# Urb2 (URB2 ribosome biogenesis 2 homolog (S. cerevisiae)), Mus musculus [E9Q7L1]

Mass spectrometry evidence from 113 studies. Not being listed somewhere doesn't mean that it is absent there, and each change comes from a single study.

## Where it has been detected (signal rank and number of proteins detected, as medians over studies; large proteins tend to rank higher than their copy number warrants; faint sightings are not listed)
- Th17 cells; #990 of 6000 (1 study)
- NSC-34 cells; #1200 of 6300 (1 study)
- ML-1 cells; #1300 of 7000 (1 study)
- CGR8 cells; #1200 of 6000 (1 study)
- gastruloids; #1200 of 5000 (1 study)
- MH22a cells; #1400 of 6300 (1 study)
- N9 microglia; #1400 of 6300 (1 study)
- Th2 cells; #1800 of 7200 (2 studies, 1300 to 2200)
- quadriceps muscle; #1400 of 4000 (1 study)
- activated B cells; #2000 of 7800 (2 studies, 1800 to 2100)
- lymph node T cells; #2000 of 7000 (1 study)
- B cells; #2000 of 6800 (2 studies, 760 to 3200)
- embryonic stem cells; #1700 of 5000 (13 studies, middle half 1400 to 2400)
- C2C12 cells; #2200 of 7200 (1 study)
- embryo; #2000 of 5700 (1 study)
- somites; #2300 of 7500 (1 study)
- anterior presomitic mesoderm; #2300 of 7500 (1 study)
- peritoneal exudate cells; #2000 of 4700 (1 study)
- kidney medullary cells; #1900 of 4200 (1 study)
- NIH-3T3 cells; #2500 of 6800 (1 study)
- spleen B cells; #2300 of 5900 (2 studies, 2200 to 2500)
- pluripotent stem cells; #2600 of 7000 (1 study)
- posterior presomitic mesoderm; #2700 of 7400 (1 study)
- CD8+ T cells; #2600 of 6900 (6 studies, 1100 to 3400)
- cytotoxic T cells; #2600 of 6600 (5 studies, 2000 to 3500)
- head; #2500 of 5800 (1 study)
- T cells; #2600 of 6100 (1 study)
- Ba/F3 cells; #2400 of 5300 (2 studies, 2400 to 2500)
- CD4+ T cells; #2900 of 7100 (6 studies, 1500 to 3900)
- embryonic fibroblasts; #2800 of 6500 (7 studies, 1700 to 4200)
- spermatogonia; #2400 of 4600 (1 study)
- LM3 cells; #2700 of 5800 (1 study)
- primary myoblasts; #2300 of 4100 (1 study)
- LLC cells; #2700 of 5500 (1 study)
- forebrain; #3200 of 7600 (1 study)
- IMG microglial cells; #3200 of 7700 (2 studies, 3200 to 3300)
- testis; #3000 of 6600 (4 studies, 2400 to 3600)
- fibroblasts; #3000 of 6400 (2 studies, 2400 to 3600)
- naive CD8+ T cells; #2600 of 4700 (2 studies, 2400 to 2800)
- AML cells; #2900 of 5600 (1 study)
- primary neurons; #3800 of 9200 (1 study)
- pancreas; #3600 of 7900 (1 study)
- cancer-associated fibroblasts; #3000 of 5500 (1 study)
- hematopoietic progenitor cells; #3300 of 6600 (1 study)
- hepatocytes; #3500 of 7100 (2 studies, 2800 to 4100)
- retinal progenitor cells; #2900 of 4700 (1 study)
- cortical astrocytes; #3400 of 6500 (1 study)
- Pfa1 cells; #2700 of 4100 (1 study)
- blood progenitor cells; #3900 of 8300 (1 study)
- hepatoma cells; #4000 of 8600 (1 study)
- BV-2 cells; #3700 of 7100 (2 studies, 2900 to 4400)
- femur; #3500 of 6200 (1 study)
- peritoneal mast cells; #3100 of 4700 (1 study)
- pancreatic islets; #4000 of 7200 (2 studies, 3900 to 4100)
- hippocampus; #3700 of 6000 (1 study)
- neocortex; #3400 of 5100 (1 study)
- thymus; #4400 of 8000 (1 study)
- iKras PDAC cells; #3500 of 5100 (1 study)
- MIN6 cells; #4500 of 8300 (1 study)
- mini-oocytes; #3900 of 6000 (1 study)
- podocytes; #4400 of 7400 (1 study)
- cortical neurons; #4300 of 7000 (2 studies, 3100 to 5500)
- brain; #3900 of 5800 (3 studies, 2700 to 6500)
- forearm bone; #4300 of 6400 (1 study)
- glomeruli; #5400 of 9700 (1 study)
- bone marrow inflammatory monocytes; #4500 of 6700 (1 study)
- spleen; #5200 of 8300 (1 study)
- liver; #5700 of 8700 (4 studies, 3400 to 6100)
- kidney; #6900 of 11000 (1 study)

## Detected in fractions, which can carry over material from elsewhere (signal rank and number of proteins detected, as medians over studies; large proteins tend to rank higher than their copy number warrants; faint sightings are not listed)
- embryonic stem cells, nuclear extract; #320 of 3800 (1 study)
- C2C12 cells, nucleus; #540 of 5800 (1 study)
- embryonic stem cells, chromatin; #450 of 3900 (4 studies, 320 to 760)
- pluripotent stem cells, chromatin; #550 of 5600 (1 study)
- leptotene/zygotene spermatocytes, chromatin; #430 of 1700 (1 study)
- forebrain excitatory neurons, nucleus; #580 of 2100 (1 study)
- early differentiated embryonic stem cells, chromatin; #830 of 4200 (1 study)
- epiblast stem cells, chromatin; #900 of 4000 (1 study)
- embryonic stem cells, nucleus; #1300 of 5400 (2 studies, 840 to 1700)

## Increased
- LPS + IL-4 stimulation vs naive [primary B cells from mouse lymph nodes, activated in culture]: 2.7-fold (n=3)
- activated vs naive [primary B cells from mouse lymph nodes]: 1.7-fold (n=3)
- LPS and IL-4 (24 h) vs naive [CD19+ B cells sorted from lymph nodes of adult C57BL/6 mice]: 1.9-fold (n=3)
- anti-CD40 + IL-4 (40 h) vs naive [B cells purified from lymph nodes of adult C57BL/6 mice]: 1.6-fold (n=3)
- anti-IgM (40 h) vs naive [B cells purified from lymph nodes of adult C57BL/6 mice]: 1.7-fold (n=3)
- anti-IgM + anti-CD40 (40 h) vs naive [B cells purified from lymph nodes of adult C57BL/6 mice]: 2-fold (n=3)
- anti-IgM + anti-CD40 + IL-4 (40 h) vs naive [B cells purified from lymph nodes of adult C57BL/6 mice]: 2-fold (n=3)
- anti-IgM + IL-4 (40 h) vs naive [B cells purified from lymph nodes of adult C57BL/6 mice]: 1.7-fold (n=3)
- CD3/CD28 activation for 48 h vs non-stimulated, empty vector [primary CD4+ T cells from mice transduced with an empty vector]: 1.6-fold (n=4)
- Ant2 knockout vs wild type [CD8 T cells from spleen of mice]: quantified only in Ant2 knockout (n=5)
- CD3/CD28 stimulation for 48 h vs not stimulated, Foxk1 knockout [CD8+ T cells from wild-type mice]: 1.6-fold (n=4)
- CYLD-deficient vs wild-type, day 4 of reprogramming [mouse embryonic fibroblasts and early iPSC colonies during reprogramming with Yamanaka factors]: 2.1-fold (n=3)
- day 3 vs day 0 of reprogramming, wild-type [mouse embryonic fibroblasts and early iPSC colonies during reprogramming with Yamanaka factors]: 1.6-fold (n=3)
- day 3 vs day 0 of reprogramming, CYLD-deficient [mouse embryonic fibroblasts and early iPSC colonies during reprogramming with Yamanaka factors]: 1.6-fold (n=3)
- wild-type Citrobacter rodentium infection vs uninfected [intestinal epithelial cells isolated from the colon of mice]: 2.5-fold (n=2)

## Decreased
- ethanol vs untreated, in wild-type cells [mouse kidney medullary (KM) cells]: 3.5-fold (n=3)
- ERK inhibitor (24 h) vs DMSO [primary myoblasts isolated from mouse gastrocnemius muscle and expanded in culture]: 2.3-fold (n=3)